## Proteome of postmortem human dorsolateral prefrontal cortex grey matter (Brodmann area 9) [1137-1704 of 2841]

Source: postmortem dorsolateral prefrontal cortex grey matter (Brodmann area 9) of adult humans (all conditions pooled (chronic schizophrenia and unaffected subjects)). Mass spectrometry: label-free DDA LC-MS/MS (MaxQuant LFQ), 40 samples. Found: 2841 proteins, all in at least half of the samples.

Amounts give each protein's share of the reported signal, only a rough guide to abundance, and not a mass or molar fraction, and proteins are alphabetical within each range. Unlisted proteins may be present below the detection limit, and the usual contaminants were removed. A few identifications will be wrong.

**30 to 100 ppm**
ABHD14B (Putative protein-lysine deacylase ABHD14B); ABRACL (Costars family protein ABRACL); ACADSB (Short/branched chain specific acyl-CoA dehydrogenase, mitochondrial); ACOT1/ACOT2 (Acyl-coenzyme A thioesterase 1); ACSS3 (Acyl-CoA synthetase short-chain family member 3, mitochondrial); ACTN4; ACTR10 (Actin-related protein 10); ACTR3B (Actin-related protein 3B); ACYP1 (Acylphosphatase-1); ADAP1 (Arf-GAP with dual PH domain-containing protein 1); ADAR (Double-stranded RNA-specific adenosine deaminase); ADSS2 (Adenylosuccinate synthetase isozyme 2); AGFG1 (Arf-GAP domain and FG repeat-containing protein 1); AHSG (Alpha-2-HS-glycoprotein); AIMP1 (Aminoacyl tRNA synthase complex-interacting multifunctional protein 1); AK2 (Adenylate kinase 2, mitochondrial); AK5 (Adenylate kinase isoenzyme 5); AKAP5 (A-kinase anchor protein 5); ALCAM (CD166 antigen); AMER2 (APC membrane recruitment protein 2); AMPD2 (AMP deaminase 2); ANXA11 (Annexin A11); ANXA3 (Annexin A3); AP1G1 (AP-1 complex subunit gamma-1); AP1M1 (AP-1 complex subunit mu-1); AP3M2 (AP-3 complex subunit mu-2); APLP1 (Amyloid beta precursor like protein 1); APPL1 (DCC-interacting protein 13-alpha).
ARCN1 (Coatomer subunit delta); ARF5 (ADP-ribosylation factor 5); ARFGAP1 (ADP-ribosylation factor GTPase-activating protein 1); ARHGAP1 (Rho GTPase-activating protein 1); ARHGAP26 (Rho GTPase-activating protein 26); ARMT1 (Damage-control phosphatase ARMT1); ARPC5 (Actin-related protein 2/3 complex subunit 5); ARPIN (Arpin); ASAP1 (Arf-GAP with SH3 domain, ANK repeat and PH domain-containing protein 1); ASPA (Aspartoacylase); ASPH (Aspartyl/asparaginyl beta-hydroxylase); ATAD3A (ATPase family AAA domain-containing protein 3A); ATG7 (Ubiquitin-like modifier-activating enzyme ATG7); ATP5F1E (ATP synthase F(1) complex subunit epsilon, mitochondrial); ATP5MK (ATP synthase F(0) complex subunit k, mitochondrial); ATP6V0C (V-type proton ATPase 16 kDa proteolipid subunit c); ATP8A1 (Phospholipid-transporting ATPase IA); BANF1 (Barrier-to-autointegration factor); BCL2L13 (Bcl-2-like protein 13); BCLAF1 (Bcl-2-associated transcription factor 1); BDH1 (D-beta-hydroxybutyrate dehydrogenase, mitochondrial); BDH2 (Dehydrogenase/reductase SDR family member 6); BGN (Biglycan); BLMH (Bleomycin hydrolase); BLVRA (Biliverdin reductase A); BPHL (Serine hydrolase BPHL); BRK1 (Protein BRICK1); BROX (BRO1 domain-containing protein BROX).
BTF3L4 (Transcription factor BTF3 homolog 4); C11orf54 (Ester hydrolase C11orf54); CA4 (Carbonic anhydrase 4); CADM1 (Cell adhesion molecule 1); CAMK2G (calcium/calmodulin-dependent protein kinase); CAMSAP2 (Calmodulin-regulated spectrin-associated protein 2); CAPN1 (Calpain-1 catalytic subunit); CAPNS1 (Calpain small subunit 1); CASK (Peripheral plasma membrane protein CASK); CASKIN1 (Caskin-1); CAVIN1 (Caveolae-associated protein 1); CBX5 (Chromobox protein homolog 5); CCAR2 (Cell cycle and apoptosis regulator protein 2); CCDC124 (Coiled-coil domain-containing protein 124); CCDC91 (Coiled-coil domain-containing protein 91); CD200 (OX-2 membrane glycoprotein); CDC42BPB (Serine/threonine-protein kinase MRCK beta); CDH13 (Cadherin-13); CDH2 (Cadherin-2); CDK5 (Cyclin-dependent kinase 5); CDKN1B (Cyclin-dependent kinase inhibitor 1B); CELF2 (CUGBP Elav-like family member 2); CEP170 (Centrosomal protein of 170 kDa); CETN2 (Centrin-2); CHCHD4 (Mitochondrial intermembrane space import and assembly protein 40); CHGA (Chromogranin-A); CHGB (Secretogranin-1); CHMP5 (Charged multivesicular body protein 5).
CHMP6 (Charged multivesicular body protein 6); CLASP1 (CLIP-associating protein 1); CLIC1 (Chloride intracellular channel protein 1); CLINT1 (Clathrin interactor 1); CMAS (N-acylneuraminate cytidylyltransferase); CMBL (Carboxymethylenebutenolidase homolog); CNTN2 (Contactin-2); COA3 (Cytochrome c oxidase assembly factor 3 homolog, mitochondrial); COL14A1 (Collagen alpha-1(XIV) chain); COL6A1 (Collagen alpha-1(VI) chain); COL6A3 (Collagen alpha-3(VI) chain); COMT (Catechol O-methyltransferase); COPB2 (Coatomer subunit beta'); COPS6 (COP9 signalosome complex subunit 6); COPS7A (COP9 signalosome complex subunit 7a); CORO1B (Coronin-1B); COX5A (Cytochrome c oxidase subunit 5A, mitochondrial); COX7A2 (Cytochrome c oxidase subunit 7A2, mitochondrial); COX7A2L (Cytochrome c oxidase subunit 7A2-like, mitochondrial); CP (Ceruloplasmin); CPNE3 (Copine-3); CPNE6 (Copine-6); CRABP1 (Cellular retinoic acid-binding protein 1); CRIP1 (Cysteine-rich protein 1); CRK (Adapter molecule crk); CSDE1 (Cold shock domain-containing protein E1); CSNK2A1/CSNK2A3 (Casein kinase II subunit alpha); CSNK2B (Casein kinase II subunit beta).
CTH (Cystathionine gamma-lyase); CTNNB1 (Catenin beta-1); CTNND2 (Catenin delta-2); CUL2 (Cullin-2); CUL4B (Cullin-4B); CYB5R3 (NADH-cytochrome b5 reductase 3); CYC1 (Cytochrome c1, heme protein, mitochondrial); CYRIA (CYFIP-related Rac1 interactor A); CZIB (CXXC motif containing zinc binding protein); DAG1 (Dystroglycan 1); DBT (Lipoamide acyltransferase component of branched-chain alpha-keto acid dehydrogenase complex, mitochondrial); DCLK2 (Serine/threonine-protein kinase DCLK2); DCTN3 (Dynactin subunit 3); DCUN1D1 (DCN1-like protein 1); DCXR (L-xylulose reductase); DDAH2 (Putative hydrolase DDAH2); DDT (D-dopachrome decarboxylase); DDX17 (Probable ATP-dependent RNA helicase DDX17); DDX6 (Probable ATP-dependent RNA helicase DDX6); DHX9 (ATP-dependent RNA helicase A); DIABLO (Diablo IAP-binding mitochondrial protein); DIP2B (Disco-interacting protein 2 homolog B); DNAJA4 (DnaJ homolog subfamily A member 4); DNAJB1 (DnaJ homolog subfamily B member 1); DNAJB4 (DnaJ homolog subfamily B member 4); DNAJC8 (DnaJ homolog subfamily C member 8); DPP10 (Inactive dipeptidyl peptidase 10); DPP3 (Dipeptidyl peptidase 3).
DUSP3 (Dual specificity protein phosphatase 3); DUT (Deoxyuridine 5'-triphosphate nucleotidohydrolase, mitochondrial); DYNLT3 (Dynein light chain Tctex-type 3); ECHDC1 (Ethylmalonyl-CoA decarboxylase); ECI2 (Enoyl-CoA delta isomerase 2); EHD1 (EH domain-containing protein 1); EIF2S3/EIF2S3B (Eukaryotic translation initiation factor 2 subunit 3); EIF3B (Eukaryotic translation initiation factor 3 subunit B); EIF3C/EIF3CL (Eukaryotic translation initiation factor 3 subunit C); EIF3G (Eukaryotic translation initiation factor 3 subunit G); EIF3H (Eukaryotic translation initiation factor 3 subunit H); EIF4E (Eukaryotic translation initiation factor 4E); EIF4G2 (Eukaryotic translation initiation factor 4 gamma 2); ELAVL2 (ELAV-like protein 2); ELOB (Elongin-B); ENAH (Protein enabled homolog); ENDOD1 (Endonuclease domain-containing 1 protein); EPDR1 (Mammalian ependymin-related protein 1); ERC2 (ERC protein 2); ERH (Enhancer of rudimentary homolog); ERI3 (ERI1 exoribonuclease 3); ERLIN2 (Erlin-2); ERO1A (ERO1-like protein alpha); ERP44 (Endoplasmic reticulum resident protein 44); EWSR1 (RNA-binding protein EWS); F13A1 (Coagulation factor XIII A chain); FAH (Fumarylacetoacetase); FAHD1 (Oxaloacetate tautomerase FAHD1, mitochondrial).
FAIM2 (Protein lifeguard 2); FAM120A (Constitutive coactivator of PPAR-gamma-like protein 1); FAM136A (Protein FAM136A); FAM169A (Soluble lamin-associated protein of 75 kDa); FAM98B (Protein FAM98B); FBN1 (Fibrillin-1); FDPS (Farnesyl pyrophosphate synthase); FDXR (NADPH:adrenodoxin oxidoreductase, mitochondrial); FIS1 (Mitochondrial fission 1 protein); FMNL2 (Formin-like protein 2); FNBP1 (Formin-binding protein 1); FSD1 (Fibronectin type III and SPRY domain-containing protein 1); FUBP1 (Far upstream element-binding protein 1); G3BP2 (Ras GTPase-activating protein-binding protein 2); G6PD (Glucose-6-phosphate 1-dehydrogenase); GART (Trifunctional purine biosynthetic protein adenosine-3); GATM (Glycine amidinotransferase, mitochondrial); GCLC (Glutamate--cysteine ligase catalytic subunit); GFM1 (Elongation factor G, mitochondrial); GFUS (GDP-L-fucose synthase); GGA1 (ADP-ribosylation factor-binding protein GGA1); GGA3 (ADP-ribosylation factor-binding protein GGA3); GIT1 (ARF GTPase-activating protein GIT1); GLRX3 (Glutaredoxin-3); GMPS (GMP synthase [glutamine-hydrolyzing]); GNAI2 (Guanine nucleotide-binding protein G(i) subunit alpha-2); GNB4 (Guanine nucleotide-binding protein subunit beta-4); GNB5 (Guanine nucleotide-binding protein subunit beta-5).
GNG2 (Guanine nucleotide-binding protein G(I)/G(S)/G(O) subunit gamma-2); GNG5 (Guanine nucleotide-binding protein G(I)/G(S)/G(O) subunit gamma-5); GNG7 (Guanine nucleotide-binding protein G(I)/G(S)/G(O) subunit gamma-7); GNPDA2 (Glucosamine-6-phosphate deaminase 2); GPR158 (Metabotropic glycine receptor); GRK2 (Beta-adrenergic receptor kinase 1); GRPEL1 (GrpE protein homolog 1, mitochondrial); GSTK1 (Glutathione S-transferase kappa 1); GSTM5 (Glutathione S-transferase Mu 5); GSTT1 (Glutathione S-transferase theta-1); GSTT2B/GSTT2 (Glutathione S-transferase theta-2B); GYG1 (Glycogenin-1); H1-10 (Histone H1.10); H2AC21 (Histone H2A type 2-B); H2AZ1 (Histone H2A.Z); HAPLN1 (Hyaluronan and proteoglycan link protein 1); HCLS1 (Hematopoietic lineage cell-specific protein); HDLBP (Vigilin); HINT3 (Adenosine 5'-monophosphoramidase HINT3); HMGB2 (High mobility group protein B2); HNMT (Histamine N-methyltransferase); HNRNPAB (Heterogeneous nuclear ribonucleoprotein A/B); HNRNPH1 (Heterogeneous nuclear ribonucleoprotein H); HOOK3 (Protein Hook homolog 3); HOPX (Homeodomain-only protein); HPCA (Neuron-specific calcium-binding protein hippocalcin); IARS1 (Isoleucine--tRNA ligase, cytoplasmic); IARS2 (Isoleucine--tRNA ligase, mitochondrial).
IDI1 (Isopentenyl-diphosphate Delta-isomerase 1); IGHM (Immunoglobulin heavy constant mu); ILF2 (Interleukin enhancer-binding factor 2); INPP1 (Inositol polyphosphate 1-phosphatase); IPO7 (Importin-7); IST1 (IST1 homolog); ITGB1 (Integrin beta-1); ITPA (Inosine triphosphate pyrophosphatase); ITPR1 (Inositol 1,4,5-trisphosphate-gated calcium channel ITPR1); KARS1 (Lysine--tRNA ligase); KCNAB2 (Voltage-gated potassium channel subunit beta-2); KCTD16 (BTB/POZ domain-containing protein KCTD16); KGD4 (Alpha-ketoglutarate dehydrogenase component 4); KIF1A (Kinesin-like protein KIF1A); KIF2A (Kinesin-like protein KIF2A); KIF3A (Kinesin-like protein KIF3A); KNG1 (Kininogen-1); KPNA3 (Importin subunit alpha-4); KYAT3 (Kynurenine--oxoglutarate transaminase 3); LAMA2 (Laminin subunit alpha-2); LAMTOR3 (Ragulator complex protein LAMTOR3); LANCL2 (LanC-like protein 2); LARP1 (La-related protein 1); LARS1 (Leucine--tRNA ligase, cytoplasmic); LCP1 (Plastin-2); LGALSL (Galectin-related protein); LGI1 (Leucine-rich glioma-inactivated protein 1); LMNB1 (Lamin-B1).
LONP1 (Lon protease homolog, mitochondrial); LPP (Lipoma-preferred partner); LRRC57 (Leucine-rich repeat-containing protein 57); LRRC59 (Leucine-rich repeat-containing protein 59); LSM12 (Protein LSM12); M0QYT0 (RRM domain-containing protein); MACROD2 (ADP-ribose glycohydrolase MACROD2); MANF (Mesencephalic astrocyte-derived neurotrophic factor); MAOA (Amine oxidase [flavin-containing] A); MAT2B (Methionine adenosyltransferase 2 subunit beta); MCCC2 (Methylcrotonoyl-CoA carboxylase beta chain, mitochondrial); ME2 (NAD-dependent malic enzyme, mitochondrial); MECR (Enoyl-[acyl-carrier-protein] reductase, mitochondrial); MESD (LRP chaperone MESD); METAP2 (Methionine aminopeptidase 2); MGLL (Monoglyceride lipase); MGST3 (Glutathione S-transferase 3, mitochondrial); MINK1 (Misshapen-like kinase 1); MIX23 (Protein MIX23); MMUT (Methylmalonyl-CoA mutase, mitochondrial); MTAP (S-methyl-5'-thioadenosine phosphorylase); MTCH2 (Mitochondrial carrier homolog 2); MTDH (Protein LYRIC); MTPN (Myotrophin); MTRES1 (Mitochondrial transcription rescue factor 1); MTSS2 (Protein MTSS 2); MVP (Major vault protein); MYDGF (Myeloid-derived growth factor).
MYLK (Myosin light chain kinase, smooth muscle); MYLK2 (Myosin light chain kinase 2, skeletal/cardiac muscle); MYO6 (Unconventional myosin-VI); NACA (Nascent polypeptide-associated complex subunit alpha, muscle-specific form); NADK2 (NAD kinase 2, mitochondrial); NAGK (N-acetyl-D-glucosamine kinase); NAMPT (Nicotinamide phosphoribosyltransferase); NANS (N-acetylneuraminate-9-phosphate synthase); NAP1L5 (Nucleosome assembly protein 1-like 5); NCEH1 (Neutral cholesterol ester hydrolase 1); NDEL1 (Nuclear distribution protein nudE-like 1); NDRG3 (Protein NDRG3); NDUFA12 (NADH dehydrogenase [ubiquinone] 1 alpha subcomplex subunit 12); NDUFA3 (NADH dehydrogenase [ubiquinone] 1 alpha subcomplex subunit 3); NDUFB11 (NADH dehydrogenase [ubiquinone] 1 beta subcomplex subunit 11, mitochondrial); NDUFB5 (NADH dehydrogenase [ubiquinone] 1 beta subcomplex subunit 5, mitochondrial); NDUFB6 (NADH dehydrogenase [ubiquinone] 1 beta subcomplex subunit 6); NDUFB7 (NADH dehydrogenase [ubiquinone] 1 beta subcomplex subunit 7); NDUFC2 (NADH dehydrogenase [ubiquinone] 1 subunit C2); NDUFS2 (NADH dehydrogenase [ubiquinone] iron-sulfur protein 2, mitochondrial); NDUFS5 (NADH dehydrogenase [ubiquinone] iron-sulfur protein 5); NDUFV3 (NADH dehydrogenase [ubiquinone] flavoprotein 3, mitochondrial); NEB (Nebulin); NEBL (Nebulette); NECAP1 (Adaptin ear-binding coat-associated protein 1); NFS1 (Cysteine desulfurase); NIF3L1 (NIF3-like protein 1); NOVA1 (RNA-binding protein Nova-1).
NPC2 (NPC intracellular cholesterol transporter 2); NRN1 (Neuritin); NRXN3 (Neurexin-3); NT5DC3 (5'-nucleotidase domain-containing protein 3); NUDT5 (ADP-sugar pyrophosphatase); NUMA1 (Nuclear mitotic apparatus protein 1); OAT (Ornithine aminotransferase, mitochondrial); OLFM1 (Noelin); OPTN (Optineurin); ORM2 (Alpha-1-acid glycoprotein 2); OSBPL1A (Oxysterol-binding protein-related protein 1); OSTF1 (Osteoclast-stimulating factor 1); PACS1 (Phosphofurin acidic cluster sorting protein 1); PACSIN2 (Protein kinase C and casein kinase substrate in neurons protein 2); PAFAH1B3 (Platelet-activating factor acetylhydrolase IB subunit alpha1); PBXIP1 (Pre-B-cell leukemia transcription factor-interacting protein 1); PC (Pyruvate carboxylase, mitochondrial); PCDH1 (Protocadherin-1); PCNP (PEST proteolytic signal-containing nuclear protein); PCP4L1 (Purkinje cell protein 4-like protein 1); PCYOX1 (Prenylcysteine oxidase 1); PDCD6 (Programmed cell death protein 6); PDE1A (Dual specificity calcium/calmodulin-dependent 3',5'-cyclic nucleotide phosphodiesterase 1A); PDE2A (cGMP-dependent 3',5'-cyclic phosphodiesterase); PDK2 ([Pyruvate dehydrogenase (acetyl-transferring)] kinase isozyme 2, mitochondrial); PEPD (Xaa-Pro dipeptidase); PFDN1 (Prefoldin subunit 1); PFKFB2 (6-phosphofructo-2-kinase/fructose-2,6-bisphosphatase 2).
PGAM2 (Phosphoglycerate mutase 2); PGM2 (Phosphopentomutase); PGM3 (Phosphoacetylglucosamine mutase); PGP (Glycerol-3-phosphate phosphatase); PHYHIP (Phytanoyl-CoA hydroxylase-interacting protein); PICALM (Phosphatidylinositol-binding clathrin assembly protein); PIP5K1C (Phosphatidylinositol 4-phosphate 5-kinase type-1 gamma); PITPNB (Phosphatidylinositol transfer protein beta isoform); PLCG1 (1-phosphatidylinositol 4,5-bisphosphate phosphodiesterase gamma-1); PLIN3 (Perilipin-3); PLXNA1 (Plexin-A1); PLXNA4 (Plexin-A4); PNP (Purine nucleoside phosphorylase); PPID (Peptidyl-prolyl cis-trans isomerase D); PPM1F (Protein phosphatase 1F); PPM1H (Protein phosphatase 1H); PPP1R11 (E3 ubiquitin-protein ligase PPP1R11); PPP1R14A (Protein phosphatase 1 regulatory subunit 14A); PPP1R21 (Protein phosphatase 1 regulatory subunit 21); PPP2R5D (Serine/threonine-protein phosphatase 2A 56 kDa regulatory subunit delta isoform); PPP2R5E (Serine/threonine-protein phosphatase 2A 56 kDa regulatory subunit epsilon isoform); PRKAR1A (cAMP-dependent protein kinase type I-alpha regulatory subunit); PRKCE (Protein kinase C epsilon type); PRKCG (Protein kinase C gamma type); PRKDC (DNA-dependent protein kinase catalytic subunit); PRKRA (Interferon-inducible double-stranded RNA-dependent protein kinase activator A); PRMT5 (Protein arginine N-methyltransferase 5); PRPF19 (Pre-mRNA-processing factor 19).
PRPSAP2 (Phosphoribosyl pyrophosphate synthase-associated protein 2); PSMB3 (Proteasome subunit beta type-3); PSMC6 (26S proteasome regulatory subunit 10B); PSMD13 (26S proteasome non-ATPase regulatory subunit 13); PSMD4 (26S proteasome non-ATPase regulatory subunit 4); PSMD7 (26S proteasome non-ATPase regulatory subunit 7); PSMD8 (26S proteasome non-ATPase regulatory subunit 8); PSMD9 (26S proteasome non-ATPase regulatory subunit 9); PTGES2 (Prostaglandin E synthase 2); PTGR2 (Prostaglandin reductase 2); PTK2 (Focal adhesion kinase 1); PTK2B (Protein-tyrosine kinase 2-beta); PTPN23 (Tyrosine-protein phosphatase non-receptor type 23); QARS1 (Glutamine--tRNA ligase); QKI (KH domain-containing RNA-binding protein QKI); RAB11FIP5 (Rab11 family-interacting protein 5); RAB18 (Ras-related protein Rab-18); RAB21 (Ras-related protein Rab-21); RAB5B (Ras-related protein Rab-5B); RAB5C (Ras-related protein Rab-5C); RAB6A (Ras-related protein Rab-6A); RAB8B (Ras-related protein Rab-8B); RABGAP1 (Rab GTPase-activating protein 1); RANGAP1 (Ran GTPase-activating protein 1); RAP1B/RAP1BL (Ras-related protein Rap-1b); RAPGEF2 (Rap guanine nucleotide exchange factor 2); RBBP9 (Serine hydrolase RBBP9); RBX1 (E3 ubiquitin-protein ligase RBX1).
REPS1 (RalBP1-associated Eps domain-containing protein 1); RGN (Regucalcin); RGS6 (Regulator of G-protein signaling 6); RO60 (RNA-binding protein RO60); RPL10 (Large ribosomal subunit protein uL16); RPL11 (Large ribosomal subunit protein uL5); RPL13 (Large ribosomal subunit protein eL13); RPL13A/RPL13AP3 (Large ribosomal subunit protein uL13); RPL17 (Large ribosomal subunit protein uL22); RPL18 (Large ribosomal subunit protein eL18); RPL19 (Large ribosomal subunit protein eL19); RPL21 (Large ribosomal subunit protein eL21); RPL22 (Large ribosomal subunit protein eL22); RPL23A (Large ribosomal subunit protein uL23); RPL24 (Large ribosomal subunit protein eL24); RPL26 (Large ribosomal subunit protein uL24); RPL27 (Large ribosomal subunit protein eL27); RPL27A (Large ribosomal subunit protein uL15); RPL31 (Large ribosomal subunit protein eL31); RPL32 (Large ribosomal subunit protein eL32); RPL34 (Large ribosomal subunit protein eL34); RPL8 (Large ribosomal subunit protein uL2); RPN1 (Dolichyl-diphosphooligosaccharide--protein glycosyltransferase subunit 1); RPS10 (Small ribosomal subunit protein eS10); RPS14 (Small ribosomal subunit protein uS11); RPS17 (Small ribosomal subunit protein eS17); RPS18 (Small ribosomal subunit protein uS13); RPS2 (Small ribosomal subunit protein uS5).
RPS20 (Small ribosomal subunit protein uS10); RPS25 (Small ribosomal subunit protein eS25); RPS4X (Small ribosomal subunit protein eS4, X isoform); RPS5 (Small ribosomal subunit protein uS7); RPS6 (Small ribosomal subunit protein eS6); RPS7 (Small ribosomal subunit protein eS7); RRBP1 (Ribosome-binding protein 1); RSU1 (Ras suppressor protein 1); RUVBL1 (RuvB-like 1); RYR2 (Ryanodine receptor 2); S100A10 (Protein S100-A10); S100A4 (Protein S100-A4); SAFB (Scaffold attachment factor B1); SBDS (Ribosome maturation protein SBDS); SCAI (Protein SCAI); SCCPDH (Saccharopine dehydrogenase-like oxidoreductase); SCG2 (Secretogranin-2); SCG3 (Secretogranin-3); SCN2A (Sodium channel protein type 2 subunit alpha); SCP2 (Sterol carrier protein 2); SDHAF4 (Succinate dehydrogenase assembly factor 4, mitochondrial); SEC13 (Protein SEC13 homolog); SEC14L2 (SEC14-like protein 2); SEC31A (Protein transport protein Sec31A); SERPINB1 (Leukocyte elastase inhibitor); SERPINB9 (Serpin B9); SF3B1 (Splicing factor 3B subunit 1); SF3B2 (Splicing factor 3B subunit 2).
SFXN1 (Sideroflexin-1); SH3BGRL2 (SH3 domain-binding glutamic acid-rich-like protein 2); SLC1A4 (Neutral amino acid transporter A); SLC44A2 (Choline transporter-like protein 2); SLC4A10 (Sodium-driven chloride bicarbonate exchanger); SLC4A4 (Electrogenic sodium bicarbonate cotransporter 1); SLC6A17 (Sodium-dependent neutral amino acid transporter SLC6A17); SLC8A1 (Sodium/calcium exchanger 1); SLC8A2 (Sodium/calcium exchanger 2); SMAP1 (Stromal membrane-associated protein 1); SMAP2 (Stromal membrane-associated protein 2); SNRPC (U1 small nuclear ribonucleoprotein C); SNRPD2 (Small nuclear ribonucleoprotein Sm D2); SNTA1 (Alpha-1-syntrophin); SNX1 (Sorting nexin-1); SNX2 (Sorting nexin-2); SNX3 (Sorting nexin-3); SNX6 (Sorting nexin-6); SORBS2 (Sorbin and SH3 domain-containing protein 2); SORT1 (Sortilin); SPAG9 (C-Jun-amino-terminal kinase-interacting protein 4); SPECC1 (Cytospin-B); SPTB (Spectrin beta chain, erythrocytic); SRCIN1 (SRC kinase signaling inhibitor 1); SRGAP3 (SLIT-ROBO Rho GTPase-activating protein 3); SRM (Spermidine synthase); SRP14 (Signal recognition particle 14 kDa protein); SRPK2 (SRSF protein kinase 2).
SRSF3 (Serine/arginine-rich splicing factor 3); STK38L (Serine/threonine-protein kinase 38-like); STMN3 (Stathmin-3); STUB1 (E3 ubiquitin-protein ligase CHIP); STXBP5 (Syntaxin-binding protein 5); SUCLG2 (Succinate--CoA ligase [GDP-forming] subunit beta, mitochondrial); SUOX (Sulfite oxidase, mitochondrial); SV2B (Synaptic vesicle glycoprotein 2B); SVIP (Small VCP/p97-interacting protein); SWAP70 (Switch-associated protein 70); SYAP1 (Synapse-associated protein 1); SYNGR1 (Synaptogyrin-1); TACC1 (Transforming acidic coiled-coil-containing protein 1); TANGO2 (Transport and Golgi organization protein 2 homolog); TBC1D24 (TBC1 domain family member 24); TFAM (Transcription factor A, mitochondrial); THOP1 (Thimet oligopeptidase); TIMM10 (Mitochondrial import inner membrane translocase subunit Tim10); TIMM13 (Mitochondrial import inner membrane translocase subunit Tim13); TIMM44 (Mitochondrial import inner membrane translocase subunit TIM44); TIPRL (TIP41-like protein); TKFC (Triokinase/FMN cyclase); TMEM30A (Cell cycle control protein 50A); TMOD1 (Tropomodulin-1); TMPO (Lamina-associated polypeptide 2, isoforms beta/gamma); TMT1A (Thiol S-methyltransferase TMT1A); TNC (Tenascin); TNIK (TRAF2 and NCK-interacting protein kinase).
TRAP1 (Heat shock protein 75 kDa, mitochondrial); TST (Thiosulfate sulfurtransferase); TTN (Titin); TTR (Transthyretin); TUBA8 (Tubulin alpha-8 chain); TXNDC12 (Thioredoxin domain-containing protein 12); TXNDC5 (Thioredoxin domain-containing protein 5); U2AF2 (Splicing factor U2AF 65 kDa subunit); UBAP2L (Ubiquitin-associated protein 2-like); UBXN1 (UBX domain-containing protein 1); UFD1 (Ubiquitin recognition factor in ER-associated degradation protein 1); UFM1 (Ubiquitin-fold modifier 1); UGGT1 (UDP-glucose:glycoprotein glucosyltransferase 1); USP15 (Ubiquitin carboxyl-terminal hydrolase 15); USP9X/USP9Y (Ubiquitin carboxyl-terminal hydrolase 9X); VARS1 (Valine--tRNA ligase); VPS26A (Vacuolar protein sorting-associated protein 26A); VPS26B (Vacuolar protein sorting-associated protein 26B); VTA1 (Vacuolar protein sorting-associated protein VTA1 homolog); WASHC2A (WASH complex subunit 2A); WDR47 (WD repeat-containing protein 47); WDR48 (WD repeat-containing protein 48); WIPF3 (WAS/WASL-interacting protein family member 3); ZC2HC1A (Zinc finger C2HC domain-containing protein 1A); ZRANB2 (Zinc finger Ran-binding domain-containing protein 2); ZYX (Zyxin).

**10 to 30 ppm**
ABR (Active breakpoint cluster region-related protein); ADK (Adenosine kinase); AIF1 (Allograft inflammatory factor 1); AK4 (Adenylate kinase 4, mitochondrial); ATG3 (Ubiquitin-like-conjugating enzyme ATG3); C1orf198 (Uncharacterized protein C1orf198); CAB39L (Calcium-binding protein 39-like); CBS (Cystathionine beta-synthase); CRYZL1 (Quinone oxidoreductase-like protein 1); DGUOK (Deoxyguanosine kinase, mitochondrial); EIF3I (Eukaryotic translation initiation factor 3 subunit I); ENPP6 (Glycerophosphocholine cholinephosphodiesterase ENPP6); FSD1L (FSD1-like protein); GABARAPL1 (Gamma-aminobutyric acid receptor-associated protein-like 1); GNAS (Guanine nucleotide-binding protein G(s) subunit alpha isoforms short); HEPACAM (Hepatic and glial cell adhesion molecule).
HMGCL (Hydroxymethylglutaryl-CoA lyase, mitochondrial); IQSEC1 (IQ motif and SEC7 domain-containing protein 1); KYAT1 (Kynurenine--oxoglutarate transaminase 1); LZIC (Protein LZIC); MACROD1 (ADP-ribose glycohydrolase MACROD1); MCCC1 (Methylcrotonoyl-CoA carboxylase subunit alpha, mitochondrial); NIT1 (Deaminated glutathione amidase); NRBP1 (Nuclear receptor-binding protein); PDLIM5 (PDZ and LIM domain protein 5); PGLS (6-phosphogluconolactonase); RAB3D (Ras-related protein Rab-3D); RAB5A (Ras-related protein Rab-5A); RBBP4 (Histone-binding protein RBBP4); SEC22B (Vesicle-trafficking protein SEC22b); SNPH (Syntaphilin); STAM2 (Signal transducing adapter molecule 2).
TCOF1 (Treacle protein); THUMPD1 (THUMP domain-containing protein 1); TIAM2 (Rho guanine nucleotide exchange factor TIAM2); TXN2 (Thioredoxin, mitochondrial); UNC13A (Protein unc-13 homolog A); USP8 (Ubiquitin carboxyl-terminal hydrolase 8).